# Layn Layilin, Mus musculus [Q8C351]

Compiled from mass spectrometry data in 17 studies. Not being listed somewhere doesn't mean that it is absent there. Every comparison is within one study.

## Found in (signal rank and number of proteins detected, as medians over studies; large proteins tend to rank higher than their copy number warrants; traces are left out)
- NIH-3T3 cells  #3500 of 6800 (1 study)
- fibroblasts  #3800 of 7900 (1 study)
- ML-1 cells  #3800 of 7000 (1 study)
- embryonic fibroblasts  #4400 of 8300 (2 studies, 4300 to 4500)
- lung fibroblasts  #4600 of 7100 (1 study)
- thoracic aorta  #5100 of 7900 (1 study)

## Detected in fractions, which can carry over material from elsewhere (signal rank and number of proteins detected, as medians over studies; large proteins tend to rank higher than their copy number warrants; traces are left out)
- dermal microvascular endothelial cells, extracellular vesicles  #880 of 3300 (1 study)

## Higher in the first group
- medium conditioned for 24 h by gonadal white adipose tissue adipocytes from high-fat-diet-fed mice | medium from Atg7 knockout adipocytes vs medium from wild type adipocytes, both on high-fat diet | 2.6× (n=4)
- quiescent primary lung fibroblasts from mice, grown to confluence in culture | 450 mOsm/l medium vs 350 mOsm/l control, both at 37 °C | 1.5× (n=2)

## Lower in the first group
- cultured dorsal root ganglion explants of adult wild-type mice | oxaliplatin (50 uM, 48 h) vs vehicle | quantified only in Vehicle (n=4)
- cultured dorsal root ganglion explants of adult wild-type mice | oxaliplatin (25 uM, 48 h) vs vehicle | quantified only in Vehicle (n=4)
- quiescent primary lung fibroblasts from mice, grown to confluence in culture | 32 °C vs 37 °C, both in 350 mOsm/l medium | 1.5× (n=2)
- conditioned medium of cultured pancreatic cancer cells derived from KPCP mouse tumors | BB94 vs DMSO | 3.2× (n=3)

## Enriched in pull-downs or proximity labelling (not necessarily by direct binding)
- streptavidin pull-downs of V5-FZD4-BioID from mouse bEnd.3 brain endothelial cells vs streptavidin pull-downs of GFP-BioID from mouse bEnd.3 brain endothelial cells | FZD4-BioID pull-down vs GFP-BioID pull-down | quantified only in FZD4 bait (n=2)

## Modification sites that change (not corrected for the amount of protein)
- S286 phosphorylation (Q8C351): mouse 3T3-L1 adipocytes differentiated in culture | chronic insulin vs untreated, both insulin-stimulated | 5.2× higher (n=4)
- S286 phosphorylation (Q8C351): mouse 3T3-L1 adipocytes differentiated in culture | dexamethasone vs untreated, both insulin-stimulated | 1.8× higher (n=4)
- S286 phosphorylation (Q8C351): mouse 3T3-L1 adipocytes differentiated in culture | TNF vs untreated, both insulin-stimulated | 5.3× higher (n=4)
- S286 phosphorylation (Q8C351): mouse 3T3-L1 adipocytes differentiated in culture | chronic insulin vs untreated, both unstimulated | 3.4× higher (n=4); this study has 2 more such comparisons
- S286 phosphorylation (Q8C351): ULK1/ULK2 double knockout mouse embryonic fibroblasts | HBSS starvation (1 h) vs fed DMEM, in ULK1-re-expressing cells | 1.7× lower (n=5)
- S286 phosphorylation (Q8C351): quiescent primary lung fibroblasts from mice, grown to confluence in culture | 450 mOsm/l medium vs 350 mOsm/l control, both at 37 °C | 2× higher (n=2)
- S286 phosphorylation (Q8C351): quiescent primary lung fibroblasts from mice, grown to confluence in culture | 32 °C vs 37 °C, both in 350 mOsm/l medium | 1.6× lower (n=2)
- S299 phosphorylation (Q8C351): 3T3-L1 adipocytes differentiated in culture from fibroblasts | insulin stimulation vs no insulin, both untreated | 2.8× lower (n=4)
- S299 phosphorylation (Q8C351): mouse 3T3-L1 adipocytes differentiated in culture | insulin (100 nM, 10 min) vs no insulin, in dexamethasone-treated cells | 1.7× lower (n=4)
- S299 phosphorylation (Q8C351): mouse 3T3-L1 adipocytes differentiated in culture | chronic insulin vs untreated, both insulin-stimulated | 2.4× higher (n=4)
- S299 phosphorylation (Q8C351): mouse 3T3-L1 adipocytes differentiated in culture | dexamethasone vs untreated, both insulin-stimulated | 3.1× higher (n=4)
- S299 phosphorylation (Q8C351): mouse 3T3-L1 adipocytes differentiated in culture | TNF vs untreated, both insulin-stimulated | 3.3× higher (n=4); this study has 2 more such comparisons
- S299 phosphorylation (Q8C351): mouse Ba/F3 pro-B cells expressing JAK2 V617F | Ybx1 shRNA knockdown vs non-targeting shRNA | 1.8× lower (n=4)
- S299 phosphorylation (Q8C351): ULK1/ULK2 double knockout mouse embryonic fibroblasts | human ULK1 re-expression vs vector control, both starved in HBSS | 1.8× lower (n=5)
- S299 phosphorylation (Q8C351): hippocampus of adult male C57BL/6N mice | pilocarpine-induced status epilepticus vs mock treatment, both 24 h after, diazepam given to both | 1.7× higher (n=4)
- S299 phosphorylation (Q8C351): quiescent primary lung fibroblasts from mice, grown to confluence in culture | 450 mOsm/l medium vs 350 mOsm/l control, both at 37 °C | 3.6× higher (n=2)
- Y292 phosphorylation (Q8C351): mouse 3T3-L1 adipocytes differentiated in culture | dexamethasone vs untreated, both unstimulated | 2.3× higher (n=4)